# Polypyrimidine tract-binding protein homolog 1 (PTB), Arabidopsis thaliana [Q9MAC5]

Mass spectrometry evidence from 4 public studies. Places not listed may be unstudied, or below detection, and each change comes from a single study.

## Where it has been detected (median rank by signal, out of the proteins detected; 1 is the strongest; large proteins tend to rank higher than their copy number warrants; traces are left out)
  root	#4500 of 7800 (2 studies, 4300 to 4700)

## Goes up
  leaves of 28-day-old Arabidopsis thaliana plants | pNHP1 line vs wild type | quantified only in pNHP1 (n=3)
  leaves of 28-day-old Arabidopsis thaliana plants | pNHP2 line vs wild type | quantified only in pNHP2 (n=3)

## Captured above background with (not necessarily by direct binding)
  streptavidin pull-downs from roots of Arabidopsis thaliana seedlings fed biotin | CASP1-TurboID vs plasma membrane TurboID (SYP122) | 5.3-fold (n=3)